# Schizosaccharomyces pombe SPAC25B8.12c (Uncharacterized hydrolase C25B8.12c)

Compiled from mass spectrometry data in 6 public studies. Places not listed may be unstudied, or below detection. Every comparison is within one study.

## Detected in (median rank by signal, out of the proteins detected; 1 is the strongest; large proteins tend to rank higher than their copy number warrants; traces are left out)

  cultured cells  rank 76 of 1800 (4 studies, 47 to 86)

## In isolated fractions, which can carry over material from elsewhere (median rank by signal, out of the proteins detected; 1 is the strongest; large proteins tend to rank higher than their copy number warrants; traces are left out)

  cultured cells, culture medium  rank 210 of 2800 (1 study)

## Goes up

  phosphate-free medium for 8 h vs before starvation, in Schizosaccharomyces pombe whole-cell lysates: 1.5×
  phosphate-free medium for 12 h vs before starvation, in Schizosaccharomyces pombe whole-cell lysates: 1.7×
  phosphate-free medium for 24 h vs before starvation, in Schizosaccharomyces pombe whole-cell lysates: 1.6×
  phosphate starvation for 12 h vs phosphate-replete medium, in culture medium of Schizosaccharomyces pombe cells grown in defined synthetic medium for 12 h: 7.1× (n=3)

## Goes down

  thiamine (6 h, slp1 repression) vs 0 h, in fission yeast p41-nmt1:slp1 cells grown in EMM: 2× (n=4)